Title: VIT_14s0060g00550 ATP citrate synthase, Vitis vinifera

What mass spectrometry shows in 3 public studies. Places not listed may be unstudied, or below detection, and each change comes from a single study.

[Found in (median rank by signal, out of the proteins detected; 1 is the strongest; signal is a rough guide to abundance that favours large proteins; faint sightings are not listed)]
- berry mesocarp	rank 290 of 1400 (1 study)
- leaf petiole (Vitis vinifera with Grapevine red blotch virus)	rank 520 of 4000 (1 study)
- berry skin (Vitis vinifera with Vitis berlandieri with Vitis riparia)	rank 300 of 1000 (1 study)
- berry skin	rank 320 of 1000 (1 study)
- berry skin (Vitis vinifera with Vitis labrusca)	rank 290 of 820 (1 study)
- leaf petiole	rank 640 of 3900 (1 study)
- young leaf (Vitis vinifera with Grapevine red blotch virus)	rank 530 of 2400 (1 study)
- young leaf	rank 560 of 2400 (1 study)
- leaf (Vitis vinifera with Grapevine red blotch virus)	rank 750 of 3000 (1 study)
- leaf	rank 1000 of 2900 (1 study)